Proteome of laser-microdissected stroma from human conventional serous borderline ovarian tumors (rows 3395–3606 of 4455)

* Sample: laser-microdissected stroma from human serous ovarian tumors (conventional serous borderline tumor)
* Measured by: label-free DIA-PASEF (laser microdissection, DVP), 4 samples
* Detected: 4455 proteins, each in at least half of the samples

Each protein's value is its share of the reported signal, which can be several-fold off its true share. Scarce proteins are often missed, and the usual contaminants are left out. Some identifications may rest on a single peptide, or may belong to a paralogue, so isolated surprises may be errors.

| rank | gene | abundance (ppm) | detected in |
| --- | --- | --- | --- |
| 3395 | PSMF1 | 15 | 4/4 |
| 3396 | BOP1 | 15 | 4/4 |
| 3397 | TGOLN2 | 15 | 4/4 |
| 3398 | CHP1 | 15 | 4/4 |
| 3399 | TRIM56 | 15 | 4/4 |
| 3400 | CDK19 | 15 | 4/4 |
| 3401 | RAB31 | 15 | 4/4 |
| 3402 | TANC2 | 15 | 3/4 |
| 3403 | STARD3NL | 15 | 4/4 |
| 3404 | YIPF6 | 15 | 4/4 |
| 3405 | WASHC4 | 15 | 4/4 |
| 3406 | TACC1 | 15 | 4/4 |
| 3407 | OR56A4 | 15 | 4/4 |
| 3408 | PHEX | 15 | 4/4 |
| 3409 | SMOC2 | 15 | 3/4 |
| 3410 | INTS1 | 15 | 4/4 |
| 3411 | GAK | 15 | 4/4 |
| 3412 | NELFE | 15 | 4/4 |
| 3413 | CPM | 15 | 4/4 |
| 3414 | MT-ATP6 | 15 | 4/4 |
| 3415 | ATP6V1G1 | 15 | 4/4 |
| 3416 | BNIP3L | 15 | 4/4 |
| 3417 | LDHAL6B | 15 | 4/4 |
| 3418 | DCDC1 | 15 | 4/4 |
| 3419 | MRPL27 | 15 | 4/4 |
| 3420 | SRRM1 | 15 | 4/4 |
| 3421 | CCDC183 | 15 | 4/4 |
| 3422 | CHKB | 15 | 4/4 |
| 3423 | SEC24B | 15 | 4/4 |
| 3424 | THOC2 | 15 | 4/4 |
| 3425 | CUL2 | 15 | 4/4 |
| 3426 | NOSIP | 15 | 4/4 |
| 3427 | SLC1A5 | 15 | 4/4 |
| 3428 | PPP2R5D | 15 | 4/4 |
| 3429 | RHOC | 15 | 4/4 |
| 3430 | ALDH3A2 | 15 | 4/4 |
| 3431 | ENO2 | 15 | 4/4 |
| 3432 | UBL4A | 15 | 4/4 |
| 3433 | CLTCL1 | 15 | 2/4 |
| 3434 | NAA10 | 15 | 4/4 |
| 3435 | ARHGAP42 | 15 | 4/4 |
| 3436 | PTP4A2 | 15 | 3/4 |
| 3437 | RFC4 | 15 | 4/4 |
| 3438 | GFAP | 15 | 4/4 |
| 3439 | PLEKHA5 | 15 | 4/4 |
| 3440 | COQ9 | 15 | 4/4 |
| 3441 | DPP9 | 15 | 4/4 |
| 3442 | CROCC2 | 15 | 3/4 |
| 3443 | PADI3/PADI4 | 15 | 3/4 |
| 3444 | SYNGR1 | 15 | 4/4 |
| 3445 | PIP4K2A | 15 | 4/4 |
| 3446 | DEPDC5 | 15 | 4/4 |
| 3447 | RRP1 | 15 | 4/4 |
| 3448 | KRR1 | 15 | 4/4 |
| 3449 | PHF6 | 15 | 3/4 |
| 3450 | MON2 | 15 | 4/4 |
| 3451 | UMPS | 15 | 4/4 |
| 3452 | PTGR3 | 15 | 4/4 |
| 3453 | DOCK10 | 15 | 4/4 |
| 3454 | MYH7B | 15 | 3/4 |
| 3455 | ALAD | 14 | 4/4 |
| 3456 | SLC66A3 | 14 | 4/4 |
| 3457 | KIAA1210 | 14 | 3/4 |
| 3458 | LMO7 | 14 | 3/4 |
| 3459 | LSG1 | 14 | 4/4 |
| 3460 | GNA14 | 14 | 3/4 |
| 3461 | MRPL9 | 14 | 3/4 |
| 3462 | CTPS1 | 14 | 4/4 |
| 3463 | WASF3 | 14 | 4/4 |
| 3464 | TM9SF3 | 14 | 4/4 |
| 3465 | MRPL11 | 14 | 4/4 |
| 3466 | PDPR | 14 | 4/4 |
| 3467 | MST1 | 14 | 3/4 |
| 3468 | RIPOR1 | 14 | 3/4 |
| 3469 | SURF6 | 14 | 4/4 |
| 3470 | AOC3 | 14 | 4/4 |
| 3471 | STRN3 | 14 | 4/4 |
| 3472 | APOO | 14 | 4/4 |
| 3473 | FHL1 | 14 | 4/4 |
| 3474 | CLIP1 | 14 | 4/4 |
| 3475 | DNMT1 | 14 | 4/4 |
| 3476 | HOMER3 | 14 | 4/4 |
| 3477 | DPY19L3 | 14 | 3/4 |
| 3478 | ATRX | 14 | 4/4 |
| 3479 | LRSAM1 | 14 | 4/4 |
| 3480 | PCYT2 | 14 | 4/4 |
| 3481 | TARS2 | 14 | 4/4 |
| 3482 | GPX4 | 14 | 4/4 |
| 3483 | RWDD1 | 14 | 4/4 |
| 3484 | NT5DC2 | 14 | 4/4 |
| 3485 | DCTD | 14 | 4/4 |
| 3486 | INTS11 | 14 | 3/4 |
| 3487 | PRPF4 | 14 | 4/4 |
| 3488 | ELP3 | 14 | 4/4 |
| 3489 | SCAMP3 | 14 | 4/4 |
| 3490 | KDM1A | 14 | 4/4 |
| 3491 | PRKCD | 14 | 4/4 |
| 3492 | MYO1E | 14 | 4/4 |
| 3493 | PDGFRB | 14 | 4/4 |
| 3494 | GTF3C1 | 14 | 4/4 |
| 3495 | MOCS2 | 14 | 3/4 |
| 3496 | ACSS2 | 14 | 4/4 |
| 3497 | RBP4 | 14 | 4/4 |
| 3498 | UBE4A | 14 | 4/4 |
| 3499 | STK38 | 14 | 3/4 |
| 3500 | ABCB9 | 14 | 2/4 |
| 3501 | CRYAB | 14 | 3/4 |
| 3502 | USP15 | 14 | 4/4 |
| 3503 | FRZB | 14 | 4/4 |
| 3504 | PRCC | 14 | 4/4 |
| 3505 | SPG11 | 14 | 4/4 |
| 3506 | THOP1 | 14 | 4/4 |
| 3507 | FBLN2 | 14 | 4/4 |
| 3508 | RETN | 14 | 3/4 |
| 3509 | USP8 | 14 | 4/4 |
| 3510 | ELMOD2 | 14 | 4/4 |
| 3511 | TXN2 | 14 | 4/4 |
| 3512 | CELF1 | 14 | 3/4 |
| 3513 | SPTLC1 | 14 | 4/4 |
| 3514 | CTDP1 | 14 | 4/4 |
| 3515 | PIN4 | 14 | 4/4 |
| 3516 | ARHGAP29 | 14 | 4/4 |
| 3517 | TPD52 | 14 | 4/4 |
| 3518 | RPL37A | 14 | 4/4 |
| 3519 | EXOC6B | 14 | 4/4 |
| 3520 | NRBP1 | 14 | 4/4 |
| 3521 | DCAF8 | 14 | 4/4 |
| 3522 | TENM4 | 14 | 3/4 |
| 3523 | PIBF1 | 14 | 4/4 |
| 3524 | LSM4 | 14 | 3/4 |
| 3525 | PTRHD1 | 14 | 4/4 |
| 3526 | RYR2 | 14 | 3/4 |
| 3527 | CDK5 | 14 | 3/4 |
| 3528 | RELCH | 14 | 4/4 |
| 3529 | MRPS22 | 14 | 4/4 |
| 3530 | ARSA | 14 | 4/4 |
| 3531 | AUP1 | 14 | 4/4 |
| 3532 | FRMD8 | 14 | 4/4 |
| 3533 | HGSNAT | 14 | 3/4 |
| 3534 | CXorf38 | 14 | 4/4 |
| 3535 | POTEJ | 14 | 3/4 |
| 3536 | RDH11 | 14 | 4/4 |
| 3537 | HEBP2 | 14 | 4/4 |
| 3538 | NCK2 | 14 | 4/4 |
| 3539 | HINT3 | 14 | 3/4 |
| 3540 | VSIG4 | 14 | 4/4 |
| 3541 | FNTB | 14 | 4/4 |
| 3542 | FMNL2 | 14 | 3/4 |
| 3543 | SIN3A | 14 | 4/4 |
| 3544 | NPC1 | 14 | 3/4 |
| 3545 | SCRN2 | 14 | 4/4 |
| 3546 | MMP10 | 14 | 3/4 |
| 3547 | AGO2 | 14 | 4/4 |
| 3548 | FAM91A1 | 14 | 3/4 |
| 3549 | TIMM50 | 13 | 4/4 |
| 3550 | CLCN7 | 13 | 4/4 |
| 3551 | ALCAM | 13 | 4/4 |
| 3552 | IL18 | 13 | 4/4 |
| 3553 | NMI | 13 | 4/4 |
| 3554 | RRM2B | 13 | 4/4 |
| 3555 | RPP30 | 13 | 4/4 |
| 3556 | TSNAX | 13 | 4/4 |
| 3557 | ELOC | 13 | 4/4 |
| 3558 | ELF1 | 13 | 4/4 |
| 3559 | FAM120C | 13 | 4/4 |
| 3560 | PUS1 | 13 | 4/4 |
| 3561 | PYM1 | 13 | 4/4 |
| 3562 | NDUFA5 | 13 | 4/4 |
| 3563 | DIDO1 | 13 | 3/4 |
| 3564 | OGT | 13 | 3/4 |
| 3565 | C5AR1 | 13 | 3/4 |
| 3566 | SLMAP | 13 | 3/4 |
| 3567 | GPR107 | 13 | 3/4 |
| 3568 | PNPT1 | 13 | 4/4 |
| 3569 | TRIP4 | 13 | 4/4 |
| 3570 | NLN | 13 | 4/4 |
| 3571 | NUDT3 | 13 | 4/4 |
| 3572 | METAP1 | 13 | 4/4 |
| 3573 | PRNP | 13 | 4/4 |
| 3574 | WIZ | 13 | 4/4 |
| 3575 | HSD17B11 | 13 | 4/4 |
| 3576 | DTX3L | 13 | 3/4 |
| 3577 | GCLC | 13 | 4/4 |
| 3578 | CYTH3 | 13 | 4/4 |
| 3579 | PPP2R5E | 13 | 4/4 |
| 3580 | UBA5 | 13 | 4/4 |
| 3581 | MSI2 | 13 | 4/4 |
| 3582 | GYS1 | 13 | 4/4 |
| 3583 | POFUT1 | 13 | 4/4 |
| 3584 | ITGA2 | 13 | 3/4 |
| 3585 | SMYD3 | 13 | 3/4 |
| 3586 | MMUT | 13 | 4/4 |
| 3587 | GPX7 | 13 | 4/4 |
| 3588 | PRKACB | 13 | 4/4 |
| 3589 | KIFBP | 13 | 3/4 |
| 3590 | EMC2 | 13 | 4/4 |
| 3591 | CD34 | 13 | 2/4 |
| 3592 | DHX38 | 13 | 4/4 |
| 3593 | NIBAN1 | 13 | 4/4 |
| 3594 | PALD1 | 13 | 4/4 |
| 3595 | CHCHD6 | 13 | 4/4 |
| 3596 | GPHN | 13 | 4/4 |
| 3597 | RNASE2 | 13 | 3/4 |
| 3598 | APLP1 | 13 | 3/4 |
| 3599 | LACTB2 | 13 | 4/4 |
| 3600 | TPMT | 13 | 4/4 |
| 3601 | PRKD2 | 13 | 3/4 |
| 3602 | PODXL | 13 | 4/4 |
| 3603 | GEMIN4 | 13 | 4/4 |
| 3604 | HTATSF1 | 13 | 3/4 |
| 3605 | CXXC1 | 13 | 4/4 |
| 3606 | PPIL4 | 13 | 4/4 |